# UTR4 – Enolase-phosphatase E1 in Saccharomyces cerevisiae

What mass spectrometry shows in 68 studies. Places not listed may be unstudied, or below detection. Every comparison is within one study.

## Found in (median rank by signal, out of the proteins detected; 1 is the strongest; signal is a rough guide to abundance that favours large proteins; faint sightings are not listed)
* cultured cells: #1300 of 3300 (63 studies, middle half 1000 to 1600)
* colonies: #1400 of 2500 (1 study)

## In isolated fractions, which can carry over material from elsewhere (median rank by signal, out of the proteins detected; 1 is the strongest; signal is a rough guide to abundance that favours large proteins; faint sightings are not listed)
* cultured cells, soluble fraction: #730 of 2700 (2 studies, 700 to 760)
* cultured cells, cytosol: #760 of 2600 (1 study)

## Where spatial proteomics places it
* cytosol: yeast cells

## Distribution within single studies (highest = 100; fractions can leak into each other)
* fractions of cultured cells: whole 100, carbonate-washed membranes 27, crude membranes 25, ER membranes, Rtn1 immunoisolation 20
* fractions of cultured cells: cytosol 100, 3,000 g pellet 22, 24,000 g pellet 17, 1,000 g pellet 16, down to 78,000 g pellet 5

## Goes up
* whi2 deletion vs wild type, in Saccharomyces cerevisiae P1 strain colonies grown 4 days on GMA medium: 1.5-fold (n=3)
* psr1 psr2 double deletion vs wild type, in Saccharomyces cerevisiae P1 strain colonies grown 4 days on GMA medium: 1.6-fold (n=3)
* nitrogen limitation (C/N 30) vs carbon limitation, in Saccharomyces cerevisiae chemostat cultures at dilution rate 0.2 per hour: 1.7-fold (n=2)
* nitrogen limitation (C/N 50) vs carbon limitation, in Saccharomyces cerevisiae chemostat cultures at dilution rate 0.2 per hour: 2.4-fold (n=2)
* nitrogen limitation (C/N 115) vs carbon limitation, in Saccharomyces cerevisiae chemostat cultures at dilution rate 0.2 per hour: 2.6-fold (n=2)
* NatB catalytic subunit (naa20) knockout vs wild type, both in synthetic complete medium at 30 °C, in BY4741 yeast cells: 1.6-fold (n=4)
* Zeocin vs untreated, in wild-type cells, in chromatin fraction of alpha-factor G1-arrested Saccharomyces cerevisiae cells: 1.3-fold (n=3)
* Hsf1 depletion with Msn2/Msn4 deletion vs wild type, at 37 °C for 60 min, in Saccharomyces cerevisiae cells: 3.1-fold (n=3)
* 42 °C for 30 min vs 25 °C, control strain, in Saccharomyces cerevisiae anchor-away strain cells: 4.2-fold (n=3)
* 42 °C for 30 min vs 25 °C, Hsf1-depleted Msn2/4-deleted cells, in Saccharomyces cerevisiae anchor-away strain cells: 4.2-fold (n=3)

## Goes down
* 46 °C for 30 min vs 25 °C, in soluble fraction of Saccharomyces cerevisiae cultures: 6.8-fold (n=3)
* two-compartment scale-down system with glucose gradients vs single well-mixed chemostat, in glucose-limited chemostat cultures of Saccharomyces cerevisiae CEN.PK113-7D: 1.8-fold (n=18)
* 12 °C vs 30 °C, in Saccharomyces cerevisiae bioethanol strain Ethanol Red grown in anaerobic glucose-limited chemostats: 4.9-fold (n=3)
* shaking vs static culture, in Saccharomyces cerevisiae yeast cells grown in YPD medium: 2.5-fold (n=3)
* ethanol vs glucose as carbon source, wild type, in Saccharomyces cerevisiae cells: 2.2-fold (n=4)

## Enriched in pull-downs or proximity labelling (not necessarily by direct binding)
* HA-PUB1 mutant N pull-down vs background control pull-down, in anti-HA pull-downs from Saccharomyces cerevisiae cell lysates: 2.3-fold (n=5)